Title: Canis lupus Translocase of inner mitochondrial membrane 10 (TIMM10) [E2R236]

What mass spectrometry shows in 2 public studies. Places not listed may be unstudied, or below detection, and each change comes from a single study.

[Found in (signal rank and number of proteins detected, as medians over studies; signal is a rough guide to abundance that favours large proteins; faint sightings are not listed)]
- endothelial colony-forming cells [#1500 of 7200 (1 study)]

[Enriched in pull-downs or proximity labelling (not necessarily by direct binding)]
- claudin 14 pull-down vs GFP alone [anti-GFP pull-downs from MDCK-C7 cells expressing tagged human claudins or GFP]: 2.4× (n=4)
- claudin 24 pull-down vs GFP alone [anti-GFP pull-downs from MDCK-C7 cells expressing tagged human claudins or GFP]: 2.5× (n=4)
- claudin 9 pull-down vs GFP alone [anti-GFP pull-downs from MDCK-C7 cells expressing tagged human claudins or GFP]: 2.4× (n=4)